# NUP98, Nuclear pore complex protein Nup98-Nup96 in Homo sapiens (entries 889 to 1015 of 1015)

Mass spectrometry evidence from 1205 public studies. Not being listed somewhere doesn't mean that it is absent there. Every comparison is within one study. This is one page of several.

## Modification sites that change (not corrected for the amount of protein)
  S1028 phosphorylation (P52948): human skin-derived mast cells cultured from skin | SCF (30 min) vs untreated | 1.6x higher (n=3)
  S1028 phosphorylation (P52948): human skin-derived mast cells cultured from foreskin tissue | SCF (8 min) vs untreated | 2.3x higher (n=3)
  S1028 phosphorylation (P52948): human skin-derived mast cells cultured from foreskin tissue | SCF (30 min) vs untreated | 1.6x higher (n=3)
  S1034 phosphorylation (P52948): human BL-2 Burkitt lymphoma cells | 30 min anti-IgM stimulation vs unstimulated, both with DMSO solvent | 2.1x higher (n=2)
  S1034 phosphorylation (P52948): human DLD-1 cells | 10% serum (10 min) vs untreated | 3.3x higher (n=4)
  S1043 phosphorylation (P52948): human BL-2 Burkitt lymphoma cells | 30 min anti-IgM stimulation vs unstimulated, both with DMSO solvent | 2.1x higher (n=2)
  S1043 phosphorylation (P52948): human HCT116 cells | Salmonella infection (30 min) vs uninfected | 1.6x higher (n=3)
  S1060 phosphorylation (P52948): human BL-2 Burkitt lymphoma cells | 30 min anti-IgM stimulation vs unstimulated, both with DMSO solvent | 1.4x higher (n=2)
  S1060 phosphorylation (P52948): human cardiac myocytes (HCM) in culture | 10% serum (10 min) vs untreated | 2x lower (n=4)
  S1060 phosphorylation (P52948): human HCT116 cells | Salmonella infection (30 min) vs uninfected | 2.8x higher (n=3)
  S1060 phosphorylation (P52948): human HCT116 cells | Salmonella infection (2 h) vs uninfected | 1.9x higher (n=3)
  S1060 phosphorylation (P52948): human ML-1 cells | 10% serum (10 min) vs untreated | 1.7x lower (n=4)
  S1060 phosphorylation (P52948): human retinal pigment epithelial cells | okadaic acid vs untreated | 1.5x higher (n=3)
  S1064 phosphorylation (P52948): human pancreatic ductal adenocarcinoma cells | copanlisib plus subasumstat (24 h) vs vehicle control (24 h) | 2x higher (n=3)
  S1086 phosphorylation (P52948): human PANC-1 pancreatic carcinoma cells | vvDD-IL2 vaccinia virus infection vs mock | 1.6x higher (n=4)
  S1099 phosphorylation (P52948): human cardiac myocytes (HCM) in culture | 10% serum (10 min) vs untreated | 2.4x lower (n=4)
  S1769 phosphorylation (P52948): human HaCaT cells | 10% serum (10 min) vs untreated | 61x higher (n=4)
  S1771 phosphorylation (P52948): human OVCAR5 ovarian cancer cells | cisplatin for 24 h vs untreated, V5-CT45 cells | quantified only in CT45 cisplatin 24h (n=4)
  S1771 phosphorylation (P52948): human RPE-1 retinal pigment epithelial cells | kinase-dead DYRK1A(K188R)-SFB vs wild-type DYRK1A-SFB overexpression | 2x lower (n=4)
  S1816 phosphorylation (P52948): human BL-2 Burkitt lymphoma cells | 30 min anti-IgM stimulation vs unstimulated, both with DMSO solvent | 2.1x higher (n=2)
  S524 phosphorylation (P52948): human SW-480 colorectal adenocarcinoma cells | LB-100 (4 µM, 12 h) vs untreated | 1.8x higher (n=4)
  S585 phosphorylation (P52948): human PANC-1 pancreatic carcinoma cells | vvDD-IL2 vaccinia virus infection vs mock | 1.6x higher (n=4)
  S608 phosphorylation (P52948): human 59M ovarian cancer cells | CT45 siRNA vs control siRNA, carboplatin | 2.3x higher (n=4)
  S608 phosphorylation (P52948): human cardiac myocytes (HCM) in culture | 10% serum (10 min) vs untreated | 31x lower (n=4)
  S608 phosphorylation (P52948): FACS-sorted erythroid cells from in vitro differentiation of human CD34+ hematopoietic stem and progenitor cells | orthochromatic stage vs polychromatophilic stage | 5.2x higher (n=4)
  S608 phosphorylation (P52948): human Jurkat T cells | activation for 6 h vs unstimulated | 1.6x higher (n=3)
  S608 phosphorylation (P52948): human RPE-1 retinal pigment epithelial cells | DYRK1A(WT)-SFB overexpression vs parental | 2.4x lower (n=4)
  S608 phosphorylation (P52948): human RPE-1 retinal pigment epithelial cells | kinase-dead DYRK1A(K188R)-SFB vs wild-type DYRK1A-SFB overexpression | 1.8x higher (n=4)
  S608 phosphorylation (P52948): human pluripotent stem cells differentiating into cerebral organoids | 8 days vs 0 min of differentiation | 1.3x lower (n=4)
  S612 phosphorylation (P52948): human A549-ACE2 cells | SARS-CoV-2 infection (24 h) vs mock | 1.8x higher (n=3)
  S612 phosphorylation (P52948): human BL-2 Burkitt lymphoma cells | 30 min anti-IgM stimulation vs unstimulated, both with DMSO solvent | 1.7x higher (n=2)
  S612 phosphorylation (P52948): human cardiac myocytes (HCM) in culture | 10% serum (10 min) vs untreated | 1.7x higher (n=4)
  S612 phosphorylation (P52948): human DLD-1 cells | 10% serum (10 min) vs untreated | 1.8x higher (n=4)
  S612 phosphorylation (P52948): FACS-sorted erythroid cells from in vitro differentiation of human CD34+ hematopoietic stem and progenitor cells | orthochromatic stage vs polychromatophilic stage | 1.6x higher (n=4)
  S612 phosphorylation (P52948): human HaCaT cells | 10% serum (10 min) vs untreated | 1.7x higher (n=4)
  S612 phosphorylation (P52948): human foreskin fibroblast HFF-1 cells | monkeypox virus infection (12 h) vs mock | 2x higher (n=5)
  S612 phosphorylation (P52948): human foreskin fibroblast HFF-1 cells | monkeypox virus infection (24 h) vs mock | 1.9x higher (n=5)
  S612 phosphorylation (P52948): human Jurkat T cells | activation for 15 min vs unstimulated | 11x higher (n=3)
  S612 phosphorylation (P52948): human MIA PaCa-2 pancreatic cancer cells | MRTX1257 (24 h) vs DMSO | 1.5x lower (n=4)
  S612 phosphorylation (P52948): human OVCAR5 ovarian cancer cells | cisplatin for 24 h vs untreated, V5 control cells | 2x higher (n=4)
  S612 phosphorylation (P52948): human OVCAR5 ovarian cancer cells | cisplatin for 24 h vs untreated, V5-CT45 cells | 2.4x higher (n=4)
  S612 phosphorylation (P52948): human pancreatic ductal adenocarcinoma cells | copanlisib plus subasumstat (24 h) vs vehicle control (24 h) | 1.6x higher (n=3)
  S612 phosphorylation (P52948): human retinal pigment epithelial cells | USP7 inhibitor (2 h) vs untreated | 1.7x higher (n=3)
  S612 phosphorylation (P52948): human retinal pigment epithelial cells | USP7 inhibitor (4 h) vs untreated | 1.8x higher (n=2)
  S612 phosphorylation (P52948): human retinal pigment epithelial cells | okadaic acid vs untreated | 1.6x higher (n=3)
  S612 phosphorylation (P52948): human RPE-1 retinal pigment epithelial cells | DYRK1A(WT)-SFB overexpression vs parental | 1.9x higher (n=4)
  S612 phosphorylation (P52948): human RPE-1 retinal pigment epithelial cells | kinase-dead DYRK1A(K188R)-SFB vs wild-type DYRK1A-SFB overexpression | 1.7x lower (n=4)
  S612 phosphorylation (P52948): differentiated human SGBS adipocytes at day 12 | 2 µM rosiglitazone vs solvent control | quantified only in rosiglitazone (n=4)
  S612 phosphorylation (P52948): differentiated human SGBS adipocytes at day 12 vs human SGBS preadipocytes | differentiated adipocytes (solvent) vs preadipocytes | quantified only in preadipocytes (n=4)
  S612 phosphorylation (P52948): human skin-derived mast cells cultured from skin | SCF (8 min) vs untreated | 2.5x higher (n=3)
  S612 phosphorylation (P52948): human skin-derived mast cells cultured from skin | SCF (30 min) vs untreated | 4.2x higher (n=3)
  S612 phosphorylation (P52948): human skin-derived mast cells cultured from foreskin tissue | SCF (8 min) vs untreated | 2.5x higher (n=3)
  S612 phosphorylation (P52948): human skin-derived mast cells cultured from foreskin tissue | SCF (30 min) vs untreated | 4.2x higher (n=3)
  S618 phosphorylation (P52948): human pancreatic ductal adenocarcinoma cells | copanlisib plus subasumstat (24 h) vs vehicle control (24 h) | 1.9x higher (n=3)
  S623 phosphorylation (P52948): human A549-ACE2 cells | SARS-CoV-2 infection (24 h) vs mock | 2.7x higher (n=3)
  S623 phosphorylation (P52948): human BL-2 Burkitt lymphoma cells | 30 min anti-IgM stimulation vs unstimulated, both with DMSO solvent | 1.5x higher (n=2)
  S623 phosphorylation (P52948): human BT-474 cells | 10% serum (10 min) vs untreated | 2.1x higher (n=4)
  S623 phosphorylation (P52948): human DLD-1 cells | 10% serum (10 min) vs untreated | 2.1x higher (n=4)
  S623 phosphorylation (P52948): human Jurkat T cells | activation for 15 min vs unstimulated | 2.1x higher (n=3)
  S623 phosphorylation (P52948): human Jurkat T cells | activation for 6 h vs unstimulated | 2.2x higher (n=3)
  S623 phosphorylation (P52948): human Jurkat T cells | activation for 18 h vs unstimulated | 1.9x higher (n=3)
  S623 phosphorylation (P52948): human MM.1S multiple myeloma cells | z-VAD-FMK added to carfilzomib vs carfilzomib alone | 4.5x higher (n=3)
  S623 phosphorylation (P52948): human retinal pigment epithelial cells | okadaic acid vs untreated | 1.3x lower (n=3)
  S623 phosphorylation (P52948): differentiated human SGBS adipocytes at day 12 vs human SGBS preadipocytes | differentiated adipocytes (solvent) vs preadipocytes | 2.3x lower (n=4)
  S623 phosphorylation (P52948): human skin-derived mast cells cultured from skin | SCF (8 min) vs untreated | 3.5x higher (n=3)
  S623 phosphorylation (P52948): human skin-derived mast cells cultured from skin | SCF (30 min) vs untreated | 3.4x higher (n=3)
  S623 phosphorylation (P52948): human skin-derived mast cells cultured from foreskin tissue | SCF (8 min) vs untreated | 3.5x higher (n=3)
  S623 phosphorylation (P52948): human skin-derived mast cells cultured from foreskin tissue | SCF (30 min) vs untreated | 3.4x higher (n=3)
  S625 phosphorylation (P52948): human RPE1 epithelial cells | DYRK1B-SFB overexpression (doxycycline, 36 h) vs DYRK1B control line | 1.4x higher (n=2)
  S635 phosphorylation (P52948): human BL-2 Burkitt lymphoma cells | 30 min anti-IgM stimulation vs unstimulated, both with DMSO solvent | 1.5x higher (n=2)
  S635 phosphorylation (P52948): human pluripotent stem cells differentiating into cerebral organoids | 8 days vs 0 min of differentiation | 1.4x lower (n=4)
  S653 phosphorylation (P52948): human 59M ovarian cancer cells | CT45 siRNA vs control siRNA, untreated | 2.2x lower (n=4)
  S653 phosphorylation (P52948): human 59M ovarian cancer cells | CT45 siRNA vs control siRNA, carboplatin | 1.5x lower (n=4)
  S653 phosphorylation (P52948): human OVCAR5 ovarian cancer cells | cisplatin for 24 h vs untreated, V5 control cells | 1.7x lower (n=4)
  S653 phosphorylation (P52948): human OVCAR5 ovarian cancer cells | cisplatin for 24 h vs untreated, V5-CT45 cells | 1.7x lower (n=4)
  S656 phosphorylation (P52948): human 59M ovarian cancer cells | CT45 siRNA vs control siRNA, untreated | 2x lower (n=4)
  S656 phosphorylation (P52948): human 59M ovarian cancer cells | CT45 siRNA vs control siRNA, carboplatin | 1.5x lower (n=4)
  S656 phosphorylation (P52948): human SH-SY5Y neuroblastoma cells, serum-starved for 4 h | insulin (10 nM, 15 min) vs unstimulated | 2.3x higher (n=5)
  S673 phosphorylation (P52948): human DLD-1 cells | 10% serum (10 min) vs untreated | 2.1x higher (n=4)
  S673 phosphorylation (P52948): human foreskin fibroblast HFF-1 cells | monkeypox virus infection (24 h) vs mock | quantified only in MPXV 24 h (n=5)
  S673 phosphorylation (P52948): human PANC-1 pancreatic carcinoma cells | vvDD-IL2 vaccinia virus infection vs mock | 1.5x higher (n=4)
  S679 phosphorylation (P52948): FACS-sorted erythroid cells from in vitro differentiation of human CD34+ hematopoietic stem and progenitor cells | orthochromatic stage vs polychromatophilic stage | 2.2x lower (n=4)
  S681 phosphorylation (P52948): human PANC-1 pancreatic carcinoma cells | vvDD-IL2 vaccinia virus infection vs mock | 1.4x higher (n=4)
  S839 phosphorylation (P52948): human 5637 bladder cancer cells | hypoxia and glucose deprivation vs normoxia and glucose-replete | 3.5x lower (n=3)
  S839 phosphorylation (P52948): human cardiac myocytes (HCM) in culture | 10% serum (10 min) vs untreated | 2.7x lower (n=4)
  S839 phosphorylation (P52948): human OVCAR5 ovarian cancer cells | cisplatin for 24 h vs untreated, V5 control cells | 6.2x lower (n=4)
  S839 phosphorylation (P52948): human OVCAR5 ovarian cancer cells | cisplatin for 24 h vs untreated, V5-CT45 cells | quantified only in CT45 untreated (n=4)
  S839 phosphorylation (P52948): human PANC-1 pancreatic carcinoma cells | vvDD-IL2 vaccinia virus infection vs mock | 1.5x lower (n=4)
  S839 phosphorylation (P52948): human pancreatic ductal adenocarcinoma cells | copanlisib plus subasumstat (24 h) vs vehicle control (24 h) | 3.6x lower (n=3)
  S839 phosphorylation (P52948): human pluripotent stem cells differentiating into cerebral organoids | 8 days vs 0 min of differentiation | 1.4x lower (n=4)
  S888 phosphorylation (P52948): human retinal pigment epithelial cells | okadaic acid vs untreated | 1.3x lower (n=3)
  S888 phosphorylation (P52948): differentiated human SGBS adipocytes at day 12 | 2 µM rosiglitazone vs solvent control | 1.9x higher (n=4)
  S888 phosphorylation (P52948): human skin-derived mast cells cultured from skin | SCF (8 min) vs untreated | 2.5x lower (n=3)
  S888 phosphorylation (P52948): human SW-480 colorectal adenocarcinoma cells | LB-100 (4 µM, 12 h) vs untreated | 1.5x lower (n=4)
  S897 phosphorylation (P52948): differentiated human SGBS adipocytes at day 12 | 2 µM rosiglitazone vs solvent control | 1.7x higher (n=4)
  T1022 phosphorylation (P52948): human RPE-1 retinal pigment epithelial cells | DYRK1A(WT)-SFB overexpression vs parental | 2.3x lower (n=4)
  T1022 phosphorylation (P52948): human RPE-1 retinal pigment epithelial cells | kinase-dead DYRK1A(K188R)-SFB vs wild-type DYRK1A-SFB overexpression | 2x higher (n=4)
  T1070 phosphorylation (P52948): human BL-2 Burkitt lymphoma cells | 30 min anti-IgM stimulation vs unstimulated, both with DMSO solvent | 1.4x higher (n=2)
  T1070 phosphorylation (P52948): human BT-474 cells | 10% serum (10 min) vs untreated | 2x higher (n=4)
  T1070 phosphorylation (P52948): human D425 medulloblastoma cells | bFGF (50 ng/ml, 5 min) vs PBS, both with DMSO pretreatment | 1.3x higher (n=3)
  T1070 phosphorylation (P52948): human DLD-1 cells | 10% serum (10 min) vs untreated | 1.9x higher (n=4)
  T1070 phosphorylation (P52948): human HaCaT cells | 10% serum (10 min) vs untreated | 1.9x higher (n=4)
  T1070 phosphorylation (P52948): human MIA PaCa-2 cells | 10% serum (10 min) vs untreated | 1.7x higher (n=4)
  T1070 phosphorylation (P52948): human ML-1 cells | 10% serum (10 min) vs untreated | 1.9x higher (n=4)
  T1070 phosphorylation (P52948): human pancreatic ductal adenocarcinoma cells | copanlisib plus subasumstat (24 h) vs vehicle control (24 h) | 1.8x higher (n=3)
  T546 phosphorylation (P52948): human MIA PaCa-2 pancreatic cancer cells | MRTX1257 (24 h) vs DMSO | 2.1x lower (n=4)
  T546 phosphorylation (P52948): human PANC-1 pancreatic carcinoma cells | vvDD-IL2 vaccinia virus infection vs mock | 1.7x lower (n=4)
  T546 phosphorylation (P52948): human RPE-1 retinal pigment epithelial cells | DYRK1A(WT)-SFB overexpression vs parental | 1.5x higher (n=4)
  T546 phosphorylation (P52948): human RPE-1 retinal pigment epithelial cells | kinase-dead DYRK1A(K188R)-SFB vs wild-type DYRK1A-SFB overexpression | 1.4x lower (n=4)
  T553 phosphorylation (P52948): human PANC-1 pancreatic carcinoma cells | vvDD-IL2 vaccinia virus infection vs mock | 1.8x lower (n=4)
  T670 phosphorylation (P52948): human cardiac myocytes (HCM) in culture | 10% serum (10 min) vs untreated | 3.6x higher (n=4)
  T670 phosphorylation (P52948): human coronary artery endothelial cells in culture | VEGFA (15 min) vs untreated | 3.1x higher (n=4)
  T670 phosphorylation (P52948): human DLD-1 cells | 10% serum (10 min) vs untreated | 1.9x higher (n=4)
  T670 phosphorylation (P52948): human NCI-H358 lung cancer cells | MRTX1257 (24 h) vs DMSO | 1.4x lower (n=4)
  T670 phosphorylation (P52948): human HaCaT cells | 10% serum (10 min) vs untreated | 1.6x higher (n=4)
  T670 phosphorylation (P52948): human MIA PaCa-2 pancreatic cancer cells | MRTX1257 (24 h) vs DMSO | 1.8x lower (n=4)
  T670 phosphorylation (P52948): human ML-1 cells | 10% serum (10 min) vs untreated | 1.7x higher (n=4)
  T670 phosphorylation (P52948): human retinal pigment epithelial cells | USP7 inhibitor (2 h) vs untreated | 1.7x higher (n=3)
  T670 phosphorylation (P52948): human retinal pigment epithelial cells | USP7 inhibitor (4 h) vs untreated | 1.7x higher (n=2)
  T670 phosphorylation (P52948): human retinal pigment epithelial cells | okadaic acid vs untreated | 1.6x higher (n=3)
  T670 phosphorylation (P52948): human skin-derived mast cells cultured from skin | SCF (8 min) vs untreated | 7.9x higher (n=3)
  T670 phosphorylation (P52948): human skin-derived mast cells cultured from skin | SCF (30 min) vs untreated | 9.3x higher (n=3)
  T670 phosphorylation (P52948): human skin-derived mast cells cultured from foreskin tissue | SCF (8 min) vs untreated | 7.9x higher (n=3)
  T670 phosphorylation (P52948): human skin-derived mast cells cultured from foreskin tissue | SCF (30 min) vs untreated | 9.3x higher (n=3)
  T670 phosphorylation (P52948): human SW837 colorectal cancer cells | MRTX1257 (24 h) vs DMSO | 1.4x lower (n=4)
  T670 phosphorylation (P52948): CMAS knockout THP-1 macrophages stimulated with LPS | lipid-tethered Siglec-9 glycopolypeptide vs vehicle, both with LPS for 5 min | 1.3x higher (n=3)
  Y1470 phosphorylation (P52948): human MIA PaCa-2 cells | 10% serum (10 min) vs untreated | 26x lower (n=4)